Plasmodium falciparum PF3D7_0824400 Nucleoside transporter 2 [Q8IB78]

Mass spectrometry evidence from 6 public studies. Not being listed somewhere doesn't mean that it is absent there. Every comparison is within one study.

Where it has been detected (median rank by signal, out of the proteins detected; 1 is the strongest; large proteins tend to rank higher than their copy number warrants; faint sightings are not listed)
- cultured cells	#320 of 3500 (3 studies, 290 to 1500)
- asexual blood stage (Plasmodium falciparum with Homo sapiens)	#430 of 5900 (1 study)
- gametocytes	#380 of 4300 (1 study)
- cultured cells (Plasmodium falciparum with Homo sapiens)	#1400 of 2500 (1 study)

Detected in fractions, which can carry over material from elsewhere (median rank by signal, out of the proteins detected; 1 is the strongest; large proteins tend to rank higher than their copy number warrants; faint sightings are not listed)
- gametocytes, 25-35% sucrose fraction	#250 of 1600 (1 study)
- gametocytes, 45-60% sucrose fraction	#420 of 1700 (1 study)
- gametocytes, 35-45% sucrose fraction	#430 of 1700 (1 study)